# Library-matched small molecules in caecum tissue of healthy mice (positive-mode LC-MS/MS)

Caecum tissue from healthy mice was extracted and analysed by reversed-phase liquid chromatography with positive-mode tandem mass spectrometry, and compounds were named by matching fragment spectra to reference libraries. The samples come from a study of how activating the intestinal bile acid receptor FXR affects colon cancer through gut microbial metabolites. FXR senses bile acids, and gut bacteria convert host bile acids into secondary forms.

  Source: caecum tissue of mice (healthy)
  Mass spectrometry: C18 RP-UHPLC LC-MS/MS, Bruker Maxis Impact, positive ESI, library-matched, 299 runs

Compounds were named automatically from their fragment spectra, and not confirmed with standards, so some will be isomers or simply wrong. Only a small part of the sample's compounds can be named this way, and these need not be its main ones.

metabolite	runs_found_in
Tryptophan	279/299
Tyrosine	253/299
12-Ketolithocholic acid	218/299
Riboflavin	209/299
Phenylalanine	185/299
Urocanic acid	48/299
Histidine	28/299
N-Acetylphenylalanine	27/299
N6-Succinyladenosine	27/299
Oxindole-3-acetic acid	24/299
Glycohyocholic acid	20/299
Glycodeoxycholic acid	17/299
Glutamic acid	16/299

Tryptophan and tyrosine are matched in the most runs, and the aromatic amino acid phenylalanine is also common. Alongside them are bile acids, including the bacterially modified 12-ketolithocholic acid and glycine-conjugated deoxycholic acid, as well as glycohyocholic acid. Caecal tissue is difficult to separate fully from its luminal contents.